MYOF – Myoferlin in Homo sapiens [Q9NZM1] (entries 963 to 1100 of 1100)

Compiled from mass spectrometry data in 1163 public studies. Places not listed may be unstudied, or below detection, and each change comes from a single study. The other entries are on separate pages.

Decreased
• hESC-macrophage engraftment vs no macrophages, day 3 [engineered cardiac microtissues from human embryonic stem cell-derived cardiomyocytes and fibroblasts]: 1.5-fold (n=7)
• hESC-macrophage engraftment vs no macrophages, day 14 [engineered cardiac microtissues from human embryonic stem cell-derived cardiomyocytes and fibroblasts]: 1.5-fold (n=9)
• Plasmax vs EMEM culture medium [human CRL-1620 brain cancer cells]: 1.5-fold (n=3)
• 14 days of differentiation (PBS) vs undifferentiated [human neural stem cells differentiated in culture for 14 days vs human neural stem cells in culture]: 1.6-fold (n=3)
• 30 days of differentiation vs undifferentiated stem cells [human neocortex-derived neuroepithelial stem cell cultures]: 2.8-fold (n=3)
• 60 days of differentiation vs undifferentiated stem cells [human neocortex-derived neuroepithelial stem cell cultures]: 1.9-fold (n=3)
• 90 days of differentiation vs undifferentiated stem cells [human neocortex-derived neuroepithelial stem cell cultures]: 2.2-fold (n=3)
• 120 days of differentiation vs undifferentiated stem cells [human neocortex-derived neuroepithelial stem cell cultures]: 2.2-fold (n=2)
• rosiglitazone vs solvent control [adipocytes differentiated in culture from stromal vascular fraction cells of human subcutaneous adipose tissue]: 2.5-fold (n=7)
• 5 µM DDI199 (48 h) vs untreated [patient-derived GNS166 glioma stem cells]: 2.5-fold (n=3)
• 5 µM FRB56 vs untreated [patient-derived GNS166 glioma stem cells cultured as adherent neural stem cell cultures]: 1.6-fold (n=4)
• BRG1 knockout after 8 months vs early time point [human HCT116 colorectal cancer cells]: 1.5-fold (n=2)
• alternative oxidase expression vs none, in COX4I1/COX4I2 knockout cells [human HEK293 cells]: 2.5-fold (n=3, technical repeats)
• iPSC 201B7 vs parental dermal fibroblasts [human induced pluripotent stem cells 201B7 vs human dermal fibroblasts HDF1388 in culture]: 220-fold (n=3)
• basal-out suspension culture vs Matrigel culture, both in differentiation medium for 6 days [human jejunal enteroids derived from adult stem cells]: 2.1-fold (n=4)
• apical-out suspension culture vs Matrigel culture, both in differentiation medium for 6 days [human jejunal enteroids derived from adult stem cells]: 2.4-fold (n=4)
• day 34 vs day 22 of differentiation [kidney organoids differentiated from human induced pluripotent stem cells]: 2.5-fold (n=3)
• differentiation day 4 (96 h) vs proliferating myoblasts (day -1) [immortalized human KM155C25 skeletal muscle satellite cells]: 1.3-fold (n=3)
• hepatocellular carcinoma vs intrahepatic cholangiocarcinoma on normal liver [fresh-frozen tumour tissue from patients with liver or bile duct cancers]: 5-fold (n=6)
• LNCaP prostate cancer cells vs benign RWPE-1 cells, both in MEM [human LNCaP prostate cancer cells vs human RWPE-1 benign prostate epithelial cells]: 10-fold (n=3)
• large cell neuroendocrine carcinoma vs adenocarcinoma [early-stage non-small cell lung cancer tumours]: 1.7-fold (n=10)
• miR-200c knockout vs wild type, both treated with 5 µM doxorubicin for 6 h [human MCF7 breast cancer cells]: 1.6-fold (n=3)
• co-culture with neural progenitor cells vs spheroids alone [human MCF-7 breast cancer cells FACS-sorted from 3D spheroids]: 1.3-fold (n=4)
• long-term estrogen-deprived (LTED) vs parental, both serum-starved and unstimulated [human MCF7 breast cancer cells]: 1.6-fold (n=3)
• tamoxifen-resistant (TAMR) vs parental, both serum-starved and unstimulated [human MCF7 breast cancer cells]: 3.2-fold (n=3)
• tamoxifen-resistant (TAMR) cells with 4-hydroxytamoxifen vs parental cells in normal medium [human MCF7 breast cancer cells]: 2.9-fold (n=3)
• long-term estrogen deprivation vs parental regular medium [human MCF7 breast cancer cells]: 1.9-fold (n=3)
• M2a (M-CSF, then IL-4 and IL-13) vs M1 (GM-CSF, then LPS and IFN-γ) [primary human monocyte-derived macrophages differentiated in vitro from blood CD14+ monocytes]: 4-fold (n=4)
• M2c (M-CSF, then IL-10) vs M1 (GM-CSF, then LPS and IFN-γ) [primary human monocyte-derived macrophages differentiated in vitro from blood CD14+ monocytes]: 3.9-fold (n=4)
• long-term zinc treatment vs untreated [human PC-3 prostate cancer cells]: 2.1-fold (n=3)
• signet ring carcinoma cells vs non-cancerous epithelial cells [laser-microdissected cells from formalin-fixed prostate tissue of a patient with signet ring cell carcinoma]: 2.7-fold (n=3)
• STAU1 knockdown vs control [human RD embryonal rhabdomyosarcoma cells]: 2.6-fold (n=3)
• day 3 vs day 0 of neuronal induction, 2D culture [human ReNcell neural stem cells differentiated into neurons]: 1.6-fold (n=2)
• day 8 vs day 0 of neuronal induction, 2D culture [human ReNcell neural stem cells differentiated into neurons]: 1.8-fold (n=2)
• day 18 vs day 0 of neuronal induction, 2D culture [human ReNcell neural stem cells differentiated into neurons]: 1.4-fold (n=2)
• KSFM vs MEM culture medium in RWPE-1 cells [human RWPE-1 benign prostate epithelial cells]: 1.7-fold (n=3)
• 10 µM TBBPS vs DMSO (4 days) [in vitro differentiated human SGBS adipocytes]: 1.6-fold (n=4)
• rosiglitazone vs DMSO (8 days) [in vitro differentiated human SGBS adipocytes]: 1.9-fold (n=3)
• 10 µM TBBPS vs DMSO (8 days) [in vitro differentiated human SGBS adipocytes]: 1.7-fold (n=4)
• 10 µM TCBPS vs DMSO (8 days) [in vitro differentiated human SGBS adipocytes]: 1.7-fold (n=4)
• MPP8 knockout vs non-targeting control [human SK-N-BE2 neuroblastoma cells expressing Cas9]: quantified only in NTC control (n=3)
• periprosthetic joint infection vs non-infectious arthroplasty failure [sonicate fluid from arthroplasty components removed at revision surgery from people]: 4.4-fold (n=24)
• CPSF6 knockdown vs non-silencing control, both at 37 °C [human U-2 OS osteosarcoma cells]: 2.3-fold (n=4)
• CPSF6 knockdown vs non-silencing control, both at 32 °C [human U-2 OS osteosarcoma cells]: 1.6-fold (n=4)
• CPSF6 knockdown vs non-silencing control, both at 39 °C [human U-2 OS osteosarcoma cells]: 2.3-fold (n=4)
• 32 °C vs 37 °C in non-silencing control cells [human U-2 OS osteosarcoma cells]: 1.9-fold (n=4)
• H2O2 (60 min) vs untreated [chromatin fraction of human U2OS cells]: 5-fold (n=4)
• fibroid vs myometrium [uterine fibroid tissue from women undergoing surgery vs uterine myometrium tissue from women undergoing surgery for uterine fibroids]: 1.3-fold (n=39)

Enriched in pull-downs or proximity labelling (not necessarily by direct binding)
• CAR-BirA BioID vs control construct [streptavidin pull-downs from human 16HBE bronchial epithelial cells]: 72-fold (n=4)
• HA-SARS-CoV-2 ORF3 pull-down vs control pull-down [anti-HA pull-downs from human A549 cells expressing HA-tagged viral proteins]: 18-fold (n=4)
• HA-SARS-CoV ORF3a pull-down vs control pull-down [anti-HA pull-downs from human A549 cells expressing HA-tagged viral proteins]: 9.3-fold (n=4)
• NCAP-GFP-His pull-down vs GFP-His alone, both untreated [anti-His pull-downs from human A549 lung carcinoma cells transfected with GFP-His-tagged constructs]: 3.7-fold (n=3)
• CD9-TurboID vs cytosolic TurboID, 30 min biotin [streptavidin pull-downs of biotinylated proteins from CD9-knockout human A549 lung epithelial cells]: 3.4-fold (n=3)
• CD9-TurboID vs cytosolic TurboID, 60 min biotin [streptavidin pull-downs of biotinylated proteins from CD9-knockout human A549 lung epithelial cells]: 3.7-fold (n=3)
• CD9-TurboID vs cytosolic TurboID, 240 min biotin [streptavidin pull-downs of biotinylated proteins from CD9-knockout human A549 lung epithelial cells]: 3.5-fold (n=3)
• extracellular vesicles vs conditioned medium [extracellular vesicles from primary human adipose-derived stem/stromal cells cultured in serum-free medium vs conditioned medium of primary human adipose-derived stem/stromal cells cultured in serum-free medium]: quantified only in ASC vesicles (n=3)
• biotin vs no biotin in MyrPalm-BirA* cells [streptavidin pull-downs from sucrose-gradient fractions of human cells expressing MyrPalm-BirA*]: quantified only in MyrPalm plus biotin (n=3)
• MyrPalm-BirA* with biotin vs non-targeted BirA* [streptavidin pull-downs from sucrose-gradient fractions of human cells expressing MyrPalm-BirA* vs streptavidin pull-downs from sucrose-gradient fractions of human cells expressing BirA*]: quantified only in MyrPalm plus biotin (n=2)
• 45S rRNA FISH+ labeling vs control [streptavidin pull-downs of biotinylated proteins from fixed human cultured cells]: 5.6-fold (n=3)
• extracellular vesicles vs conditioned medium [extracellular vesicles from primary human dermal fibroblasts cultured in serum-free medium vs conditioned medium of primary human dermal fibroblasts cultured in serum-free medium]: quantified only in DF vesicles (n=3)
• mEGFP-STXBP5 VAMP-like domain pull-down vs mEGFP alone [GFP-nanobody pull-downs from human endothelial cells expressing mEGFP-tagged proteins]: 3.5-fold (n=3)
• CD47 pull-down vs control vector [anti-HA pull-downs from human glioblastoma cells]: 6.6-fold (n=3)
• ARID1A antibody pull-down vs IgG control [anti-ARID1A co-immunoprecipitations from human HBLAK urothelial cells]: 1000-fold (n=3)
• RPN11-biotin pull-down vs untagged wild-type control, not crosslinked [streptavidin pull-downs from human HCT116 cells]: quantified only in RPN11 bait (n=2)
• SFB-FAM134B pull-down vs SFB-empty pull-down, both with non-targeting siRNA [pull-downs of SFB-tagged proteins from human HEK293T cells]: 2-fold (n=3)
• TurboID-TMEM120A vs TurboID-NES [streptavidin pull-downs from ER membrane fractions of human HEK293T cells treated with oleic acid]: 5.1-fold (n=3)
• hydroxylamine-treated vs no-hydroxylamine control, oleic acid-treated cells [acyl-biotin exchange pull-downs from human umbilical vein endothelial cells (HUVEC)]: 8.4-fold (n=2)
• ISG15 pull-down in wild-type vs ISG15 knockout cells [anti-ISG15 immunoprecipitates from human MDA-MB-231 breast cancer cells]: quantified only in wild type (n=2)
• ISG15 pull-down in wild-type vs UBE2L6 (UBC8) knockout cells [anti-ISG15 immunoprecipitates from human MDA-MB-231 breast cancer cells]: quantified only in wild type (n=2)
• galectin-9 IP vs isotype IgG IP [anti-galectin-9 immunoprecipitates from human monocyte-derived dendritic cells vs anti-IgG isotype control immunoprecipitates from human monocyte-derived dendritic cells]: 3.9-fold (n=3)
• V5-CT45 pull-down vs V5 alone [anti-V5 pull-downs from human OVCAR5 ovarian cancer cells]: 2.2-fold (n=3)
• basolateral biotinylated pull-down vs non-biotinylated background [NeutrAvidin pull-downs from polarized human T84 cell monolayers on transwell inserts]: 4.7-fold (n=4)
• biotin-labelled surface pull-down vs no-biotin control [surface-biotinylated proteins from human U-87 MG glioblastoma cells]: 28-fold (n=3)
• ARID1A antibody pull-down vs IgG control [anti-ARID1A co-immunoprecipitations from human UROtsa urothelial cells]: 14-fold (n=3)

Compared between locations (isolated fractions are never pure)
• embryonal carcinoma cells vs foreskin fibroblasts [Homo sapiens]: 53-fold lower (n=3)
• adipocyte-fraction EVs vs stromal vascular fraction EVs [Homo sapiens extracellular vesicles]: 2.6-fold higher (n=11)
• anion exchange late peak vs protein extract [guanidine-HCl extracts of thoracic aortic aneurysm tissue from patients]: 2.1-fold higher (n=3)
• EV-rich SEC fraction vs bulk protein SEC fraction [Homo sapiens ascites]: 12-fold higher (n=12)
• density fraction 4 (endo-lysosomal-enriched EVs) vs fraction 1 (plasma membrane-enriched EVs) [extracellular vesicles isolated by density gradient from postmortem brain tissue of individuals with Alzheimer's disease]: 1.7-fold higher (n=8)
• immune-enriched vs tumor-enriched cellular neighborhood [archival FFPE triple-negative breast cancer tissue, laser-microdissected cellular neighborhoods]: 2.8-fold higher (n=4)
• P1 subpopulation vs unfractionated bulk sEVs [Homo sapiens cardiac progenitor cells extracellular vesicles]: 2.9-fold higher (n=4)
• P2 subpopulation vs unfractionated bulk sEVs [Homo sapiens cardiac progenitor cells extracellular vesicles]: 3.3-fold higher (n=4)
• P3 vs P2 subpopulation [small extracellular vesicles from human cardiac progenitor cell cultures, SEC-separated]: 4-fold lower (n=4)
• isolated cerebral vessels vs bulk cortical tissue [cortical brain tissue of healthy adult humans]: 47-fold higher (n=4)
• embryonic stem cells vs foreskin fibroblasts [Homo sapiens]: quantified only in Fibroblasts (n=3)
• epithelium overlying fibroblastic foci vs IPF alveoli [laser-capture microdissected formalin-fixed lung tissue from humans]: 2.3-fold higher (n=11)
• FOXJ1-positive vs FOXJ1-negative epithelium [laser-microdissected epithelial cells from human fallopian tube lesions and high-grade serous carcinoma]: 1.6-fold lower (n=25)
• fibroblasts vs embryonic stem cells [Homo sapiens]: 9.3-fold higher (n=3)
• fibroblastic foci vs IPF alveoli [laser-capture microdissected formalin-fixed lung tissue from humans]: 1.8-fold higher (n=12)
• fibroblasts vs iPSCs [Homo sapiens]: 15-fold higher (n=3)
• foreskin fibroblasts vs H9 embryonic stem cells [Homo sapiens]: 6.9-fold higher (n=3)
• foreskin fibroblasts vs HS980 embryonic stem cells [Homo sapiens]: 4.9-fold higher (n=3)
• nuclear vs cytoplasmic fraction, mock-infected [Homo sapiens foreskin fibroblasts]: 2.4-fold higher (n=3)
• plasma membrane vs crude membrane in HBMEC/ciB cells [Homo sapiens HBMEC/ciB cells]: 1.7-fold higher (n=3)
• HBMEC/ciB vs hCMEC/D3 plasma membrane [Homo sapiens plasma membrane]: 1.7-fold lower (n=3)
• plasma membrane vs crude membrane in hCMEC/D3 cells [Homo sapiens hCMEC/D3 cells]: 1.9-fold higher (n=3)
• HCT116 vs HCT15 cells, both with BSA vehicle [Homo sapiens]: 3.1-fold higher (n=6)
• hepatic stellate cells vs hepatocytes [Homo sapiens]: quantified only in Stellate cells (n=3)
• HepG2 cells vs PH5CH hepatocytes [Homo sapiens]: 86-fold lower (n=3)
• HLE cells vs PH5CH hepatocytes [Homo sapiens]: 1.7-fold higher (n=3)
• HT-29 cells vs iPSCs [Homo sapiens]: 5.6-fold higher (n=3)
• HUVECs vs iPSCs [Homo sapiens]: 16-fold higher (n=3)
• KURAMOCHI vs OVSAHO cells [Homo sapiens]: 2-fold lower (n=6)
• KURAMOCHI vs CAOV3 cells [Homo sapiens]: 1.7-fold lower (n=6)
• low-density vs normal-density neutrophils, both from G-CSF-treated donors [Homo sapiens]: 22-fold lower (n=6)
• MCF-7 vs HEK293 cells [Homo sapiens]: 23-fold higher (n=3)
• MoVes vs small EVs [extracellular vesicles from human MDA-MB-231 breast cancer cells]: 1.7-fold higher (n=3)
• nucleus vs cytosol [human neural stem cells]: 1.7-fold higher (n=4)
• stroma vs tumor epithelium [Homo sapiens]: 2.1-fold higher (n=15)
• RKO cells vs iPSCs [Homo sapiens]: 1.9-fold lower (n=3)
• SCC-25 cells vs HSC-6 cells [Homo sapiens]: 1.5-fold lower (n=3)
• small extracellular vesicles vs cell lysate [human SW480 colorectal cancer cells]: 4.1-fold higher (n=3)
• large extracellular vesicles vs cell lysate [human SW480 colorectal cancer cells]: 3.8-fold higher (n=3)
• small extracellular vesicles vs cell lysate [human SW620 colorectal cancer cells]: 4.7-fold higher (n=3)
• large extracellular vesicles vs cell lysate [human SW620 colorectal cancer cells]: 2.8-fold higher (n=3)
• small membrane-bound remnants vs cell lysate [human SW620 colorectal cancer cells]: 1.9-fold higher (n=3)
• extruded nanovesicles vs whole cell lysate [Homo sapiens trophectoderm stem cells]: 1.8-fold higher (n=5)
• extracellular vesicles vs whole cell lysate [Homo sapiens trophectoderm stem cells]: 2.5-fold higher (n=6)

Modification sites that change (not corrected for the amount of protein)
• S1036 phosphorylation (Q9NZM1): vvDD-IL2 vaccinia virus infection vs mock [human PANC-1 pancreatic carcinoma cells]: 1.6-fold higher (n=4)
• S1233 phosphorylation (Q9NZM1): DYRK1A(WT)-SFB overexpression vs parental [human RPE-1 retinal pigment epithelial cells]: 1.6-fold higher (n=4)
• S1233 phosphorylation (Q9NZM1): kinase-dead DYRK1A(K188R)-SFB vs wild-type DYRK1A-SFB overexpression [human RPE-1 retinal pigment epithelial cells]: 1.9-fold lower (n=4)
• S174 phosphorylation (Q9NZM1): okadaic acid vs untreated [human retinal pigment epithelial cells]: 1.4-fold lower (n=3)
• S174 phosphorylation (Q9NZM1): DYRK1A(WT)-SFB overexpression vs parental [human RPE-1 retinal pigment epithelial cells]: 1.8-fold higher (n=4)
• S174 phosphorylation (Q9NZM1): kinase-dead DYRK1A(K188R)-SFB vs wild-type DYRK1A-SFB overexpression [human RPE-1 retinal pigment epithelial cells]: 2.1-fold lower (n=4)
• S1749 phosphorylation (Q9NZM1): 10% serum (10 min) vs untreated [human ML-1 cells]: 21-fold higher (n=4)
• S1915 phosphorylation (Q9NZM1): PIM3 overexpression vs control [human liver cancer cells]: 2.6-fold higher (n=3)
• S1915 phosphorylation (Q9NZM1): pancreatic tumor vs non-tumor tissue [human pancreatic tissue]: 3.1-fold higher (n=15)
• S193 phosphorylation (Q9NZM1): 10% serum (10 min) vs untreated [human cardiac myocytes (HCM) in culture]: 2.5-fold lower (n=4)
• S193 phosphorylation (Q9NZM1): 10% serum (10 min) vs untreated [human ML-1 cells]: 2.5-fold lower (n=4)
• S340 phosphorylation (Q9NZM1): 10% serum (10 min) vs untreated [human ML-1 cells]: 13-fold lower (n=4)
• S727 phosphorylation (Q9NZM1): DYRK1A(WT)-SFB overexpression vs parental [human RPE-1 retinal pigment epithelial cells]: 1.5-fold higher (n=4)
• S727 phosphorylation (Q9NZM1): kinase-dead DYRK1A(K188R)-SFB vs wild-type DYRK1A-SFB overexpression [human RPE-1 retinal pigment epithelial cells]: 2-fold lower (n=4)
• S731 phosphorylation (Q9NZM1): DYRK1A(WT)-SFB overexpression vs parental [human RPE-1 retinal pigment epithelial cells]: 1.4-fold higher (n=4)
• S731 phosphorylation (Q9NZM1): kinase-dead DYRK1A(K188R)-SFB vs wild-type DYRK1A-SFB overexpression [human RPE-1 retinal pigment epithelial cells]: 1.6-fold lower (n=4)
• T172 phosphorylation (Q9NZM1): DYRK1A(WT)-SFB overexpression vs parental [human RPE-1 retinal pigment epithelial cells]: 2-fold higher (n=4)
• T172 phosphorylation (Q9NZM1): kinase-dead DYRK1A(K188R)-SFB vs wild-type DYRK1A-SFB overexpression [human RPE-1 retinal pigment epithelial cells]: 2.4-fold lower (n=4)
• T876 phosphorylation (Q9NZM1): 10% serum (10 min) vs untreated [human cardiac myocytes (HCM) in culture]: 1.8-fold lower (n=4)
• T876 phosphorylation (Q9NZM1): 10% serum (10 min) vs untreated [human ML-1 cells]: 1.6-fold lower (n=4)